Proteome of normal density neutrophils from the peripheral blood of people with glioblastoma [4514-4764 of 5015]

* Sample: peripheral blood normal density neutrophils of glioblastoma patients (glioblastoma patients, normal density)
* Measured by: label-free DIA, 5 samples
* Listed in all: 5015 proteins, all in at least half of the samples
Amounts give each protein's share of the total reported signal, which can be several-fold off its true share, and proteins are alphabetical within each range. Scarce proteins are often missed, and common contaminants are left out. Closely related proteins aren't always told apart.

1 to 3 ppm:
gene_name	description
A2M	Alpha-2-macroglobulin
ABCF2	ATP-binding cassette sub-family F member 2
ACBD5	Acyl-CoA-binding domain-containing protein 5
AGT	Angiotensinogen
AKR1C3	Aldo-keto reductase family 1 member C3
ALDH7A1	Alpha-aminoadipic semialdehyde dehydrogenase
ALKBH4	Alpha-ketoglutarate-dependent dioxygenase alkB homolog 4
ALOX15B	Polyunsaturated fatty acid lipoxygenase ALOX15B
AP4E1	AP-4 complex subunit epsilon-1
APOO	MICOS complex subunit MIC26
ATG4C	Cysteine protease ATG4C
ATXN10	Ataxin-10
AZI2	5-azacytidine-induced protein 2
BPNT2	Golgi-resident adenosine 3',5'-bisphosphate 3'-phosphatase
BRPF1	Peregrin
C11orf98	Uncharacterized protein C11orf98
C4orf33	UPF0462 protein C4orf33
CARD19	Caspase recruitment domain-containing protein 19
CASP7	Caspase-7
CCDC12	Coiled-coil domain-containing protein 12
CENPV	Centromere protein V
CEP128	Centrosomal protein of 128 kDa
CHD3	Chromodomain-helicase-DNA-binding protein 3
CHEK2	Serine/threonine-protein kinase Chk2
CLIC6/CLIC5	Chloride intracellular channel protein 6
CNOT11	CCR4-NOT transcription complex subunit 11
COG7	Conserved oligomeric Golgi complex subunit 7
COG8	Conserved oligomeric Golgi complex subunit 8
COQ10B	Coenzyme Q-binding protein COQ10 homolog B, mitochondrial
COQ5	2-methoxy-6-polyprenyl-1,4-benzoquinol methylase, mitochondrial
COX15	Heme A synthase COX15
COX20	Cytochrome c oxidase assembly protein COX20, mitochondrial
CTDSPL	CTD small phosphatase-like protein
CXCL1	Growth-regulated alpha protein
CYB5R2	NADH-cytochrome b5 reductase 2
DBT	Lipoamide acyltransferase component of branched-chain alpha-keto acid dehydrogenase complex, mitochondrial
DCUN1D5	DCN1-like protein 5
DENND4C	DENN domain-containing protein 4C
DENND5A	DENN domain-containing protein 5A
DHX30	ATP-dependent RNA helicase DHX30
DNAJA3	DnaJ homolog subfamily A member 3, mitochondrial
EBNA1BP2	Probable rRNA-processing protein EBP2
EDEM1	ER degradation-enhancing alpha-mannosidase-like protein 1
ELP6	Elongator complex protein 6
EOGT	EGF domain-specific O-linked N-acetylglucosamine transferase
EPC1	Enhancer of polycomb homolog 1
F8A1	40-kDa huntingtin-associated protein
FAM177A1	Protein FAM177A1
FCHSD2	F-BAR and double SH3 domains protein 2
FLYWCH2	FLYWCH family member 2
FNBP4	Formin-binding protein 4
GBA2	Non-lysosomal glucosylceramidase
GFM1	Elongation factor G, mitochondrial
GIGYF1	GRB10-interacting GYF protein 1
GLS	Glutaminase kidney isoform, mitochondrial
GSTCD	Glutathione S-transferase C-terminal domain-containing protein
GSTZ1	Maleylacetoacetate isomerase
GTDC1	tRNA-queuosine alpha-mannosyltransferase
HELZ	Probable helicase with zinc finger domain
ICA1	Islet cell autoantigen 1
ICMT	Protein-S-isoprenylcysteine O-methyltransferase
IDH3G	Isocitrate dehydrogenase [NAD] subunit gamma, mitochondrial
IGHG4	Immunoglobulin heavy constant gamma 4
INSR	Insulin receptor
INTS15	Integrator complex subunit 15
ITSN1	Intersectin-1
KBTBD2	Kelch repeat and BTB domain-containing protein 2
KCMF1	E3 ubiquitin-protein ligase KCMF1
KLHL2	Kelch-like protein 2
LARS2	Leucine--tRNA ligase, mitochondrial
LGALS12	Galectin-12
LMBR1	Limb region 1 protein homolog
LPL	Lipoprotein lipase
LRRC4	Leucine-rich repeat-containing protein 4
MCL1	Induced myeloid leukemia cell differentiation protein Mcl-1
MEAF6	Chromatin modification-related protein MEAF6
MED16	Mediator of RNA polymerase II transcription subunit 16
MED4	Mediator of RNA polymerase II transcription subunit 4
MED8	Mediator of RNA polymerase II transcription subunit 8
MGMT	Methylated-DNA--protein-cysteine methyltransferase
MILR1	Allergin-1
MINDY2	Ubiquitin carboxyl-terminal hydrolase MINDY-2
MINK1	Misshapen-like kinase 1
MTRES1	Mitochondrial transcription rescue factor 1
MTX1	Metaxin-1
NAPB	Beta-soluble NSF attachment protein
NCDN	Neurochondrin
NDUFAF7	Protein arginine methyltransferase NDUFAF7, mitochondrial
NEK6	Serine/threonine-protein kinase Nek6
NFXL1	NF-X1-type zinc finger protein NFXL1
NFYA	Nuclear transcription factor Y subunit alpha
NME4	Nucleoside diphosphate kinase, mitochondrial
NME7	Nucleoside diphosphate kinase homolog 7
NRDE2	Nuclear exosome regulator NRDE2
NSMAF	Protein FAN
NTMT1	N-terminal Xaa-Pro-Lys N-methyltransferase 1
NXT2/NXT1	NTF2-related export protein 2
P2RY8	S-geranylgeranyl-glutathione receptor P2RY8
PARG	Poly(ADP-ribose) glycohydrolase
PAXIP1	PAX-interacting protein 1
PDE4D	3',5'-cyclic-AMP phosphodiesterase 4D
PEX14	Peroxisomal membrane protein PEX14
PIGX	GPI alpha-1,4-mannosyltransferase I, stabilizing subunit
PITPNC1	Cytoplasmic phosphatidylinositol transfer protein 1
PLEKHM1	Pleckstrin homology domain-containing family M member 1
PNPT1	Polyribonucleotide nucleotidyltransferase 1, mitochondrial
POP1	Ribonucleases P/MRP protein subunit POP1
PRDM10	PR domain zinc finger protein 10
PRKCI	Protein kinase C iota type
PRR14	Proline-rich protein 14
PRXL2A	Peroxiredoxin-like 2A
PSME3IP1	PSME3-interacting protein
PTGR2	Prostaglandin reductase 2
PTGR3	Prostaglandin reductase 3
PTRH2	Peptidyl-tRNA hydrolase 2, mitochondrial
PUM1	Pumilio homolog 1
PUM3	Pumilio homolog 3
RAB34	Ras-related protein Rab-34
RAB3IP	Rab-3A-interacting protein
RABL2A/RABL2B	Rab-like protein 2A
RBM33	RNA-binding protein 33
RETSAT	All-trans-retinol 13,14-reductase
RFC1	Replication factor C subunit 1
RING1	E3 ubiquitin-protein ligase RING1
RMND1	Required for meiotic nuclear division protein 1 homolog
RNF146	E3 ubiquitin-protein ligase RNF146
RNF2	E3 ubiquitin-protein ligase RING2
RPAP3	RNA polymerase II-associated protein 3
RRAGD	Ras-related GTP-binding protein D
RSRC2	Arginine/serine-rich coiled-coil protein 2
RXRB	Retinoic acid receptor RXR-beta
SAP30	Histone deacetylase complex subunit SAP30
SCML2	Sex comb on midleg-like protein 2
SCRN3	Secernin-3
SDF4	45 kDa calcium-binding protein
SDHC	Succinate dehydrogenase cytochrome b560 subunit, mitochondrial
SLC12A2	Solute carrier family 12 member 2
SLC25A18/SLC25A22	Mitochondrial glutamate carrier 2
SLC25A19	Mitochondrial thiamine pyrophosphate carrier
SLC25A46	Mitochondrial outer membrane protein SLC25A46
SLC25A52/SLC25A51	Mitochondrial nicotinamide adenine dinucleotide transporter SLC25A52
SLC35A1	CMP-sialic acid transporter
SMARCAL1	SWI/SNF-related matrix-associated actin-dependent regulator of chromatin subfamily A-like protein 1
SMARCC1	SWI/SNF complex subunit SMARCC1
SMARCD1	SWI/SNF-related matrix-associated actin-dependent regulator of chromatin subfamily D member 1
SNRK	SNF-related serine/threonine-protein kinase
SNX10	Sorting nexin-10
SPAG7	Sperm-associated antigen 7
SPRYD7	SPRY domain-containing protein 7
STAU2	Double-stranded RNA-binding protein Staufen homolog 2
STX10	Syntaxin-10
SUCNR1	Succinate receptor 1
TAF7	Transcription initiation factor TFIID subunit 7
TAF9/TAF9B	Transcription initiation factor TFIID subunit 9
TARBP1	tRNA (guanosine(18)-2'-O)-methyltransferase TARBP1
TATDN3	Deoxyribonuclease TATDN3
TCP11L1	T-complex protein 11-like protein 1
THOC7	THO complex subunit 7
TMEM102	Transmembrane protein 102
TMEM175	Endosomal/lysosomal proton channel TMEM175
TMEM245	Transmembrane protein 245
TMEM38B	Trimeric intracellular cation channel type B
TMEM65	Transmembrane protein 65
TMUB1	Transmembrane and ubiquitin-like domain-containing protein 1
TNFRSF1B	Tumor necrosis factor receptor superfamily member 1B
TRAF1	TNF receptor-associated factor 1
TRIM11	E3 ubiquitin-protein ligase TRIM11
TRMT1L	tRNA (guanine(27)-N(2))-dimethyltransferase
TSR1	Pre-rRNA-processing protein TSR1 homolog
TTC9C	Tetratricopeptide repeat protein 9C
UBN1	Ubinuclein-1
UBR7	Putative E3 ubiquitin-protein ligase UBR7
VEGFA	Vascular endothelial growth factor A, long form
XIAP	E3 ubiquitin-protein ligase XIAP
XPO5	Exportin-5
YIPF3	Protein YIPF3
YIPF6	Protein YIPF6
YTHDC1	YTH domain-containing protein 1
ZMAT2	Zinc finger matrin-type protein 2
ZNF652	Zinc finger protein 652
ZNF800	Zinc finger protein 800

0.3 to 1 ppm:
gene	protein
ACTR8	Actin-related protein 8
ALKBH5	RNA demethylase ALKBH5
ATP11C	Phospholipid-transporting ATPase IG
C9orf72	Guanine nucleotide exchange factor C9orf72
CHSY1	Chondroitin sulfate synthase 1
CLK3	Dual specificity protein kinase CLK3
COMTD1	Catechol O-methyltransferase domain-containing protein 1
DDX59	Probable ATP-dependent RNA helicase DDX59
DHRS13	Dehydrogenase/reductase SDR family member 13
EIF1AD	Probable RNA-binding protein EIF1AD
ERC1	ELKS/Rab6-interacting/CAST family member 1
FAHD2A	Oxaloacetate tautomerase FAHD2A, mitochondrial
GOSR2	Golgi SNAP receptor complex member 2
GRK5	G protein-coupled receptor kinase 5
GTF2H4	General transcription factor IIH subunit 4
GUCD1	Protein GUCD1
HAUS4	HAUS augmin-like complex subunit 4
HINT2	Adenosine 5'-monophosphoramidase HINT2
HMBS	Porphobilinogen deaminase
IDNK	Probable gluconokinase
IGLV1-47	Immunoglobulin lambda variable 1-47
ING1	Inhibitor of growth protein 1
JAK3	Tyrosine-protein kinase JAK3
JUNB	Transcription factor JunB
KMT2B	Histone-lysine N-methyltransferase 2B
LRWD1	Leucine-rich repeat and WD repeat-containing protein 1
MAPK7	Mitogen-activated protein kinase 7
MEF2A/MEF2C	Myocyte-specific enhancer factor 2A
MLF2	Myeloid leukemia factor 2
MRPL41	Large ribosomal subunit protein mL41
MRPS7	Small ribosomal subunit protein uS7m
MTHFR	Methylenetetrahydrofolate reductase (NADPH)
NFKBIB	NF-kappa-B inhibitor beta
NFU1	NFU1 iron-sulfur cluster scaffold homolog, mitochondrial
NINJ1	Ninjurin-1
NOCT	Nocturnin
NPRL2	GATOR1 complex protein NPRL2
NSD3	Histone-lysine N-methyltransferase NSD3
NUB1	NEDD8 ultimate buster 1
PELI1	E3 ubiquitin-protein ligase pellino homolog 1
PGAP6	Post-GPI attachment to proteins factor 6
PHAF1	Phagosome assembly factor 1
PI4KB	Phosphatidylinositol 4-kinase beta
POC5	Centrosomal protein POC5
PRNP	Major prion protein
PSMG1	Proteasome assembly chaperone 1
RBM6	RNA-binding protein 6
RFX5	DNA-binding protein RFX5
RNF19A	E3 ubiquitin-protein ligase RNF19A
SENP1	Sentrin-specific protease 1
SERPIND1	Heparin cofactor 2
SETD1A	Histone-lysine N-methyltransferase SETD1A
SETX	Probable helicase senataxin
SLC66A2	Solute carrier family 66 member 2
SLC6A6	Sodium- and chloride-dependent taurine transporter
SMUG1	Single-strand selective monofunctional uracil DNA glycosylase
TBC1D14	TBC1 domain family member 14
TLR5	Toll-like receptor 5
TMEM147	BOS complex subunit TMEM147
TMEM87A	Transmembrane protein 87A
TNFAIP3	Tumor necrosis factor alpha-induced protein 3
TSC22D2	TSC22 domain family protein 2
TSEN34	tRNA-splicing endonuclease subunit Sen34
TTC32	Tetratricopeptide repeat protein 32
UHRF2	E3 ubiquitin-protein ligase UHRF2
WRAP73	WD repeat-containing protein WRAP73
ZDHHC17	Palmitoyltransferase ZDHHC17
ZDHHC24	Probable palmitoyltransferase ZDHHC24
ZFX	Zinc finger X-chromosomal protein
ZNF330	Zinc finger protein 330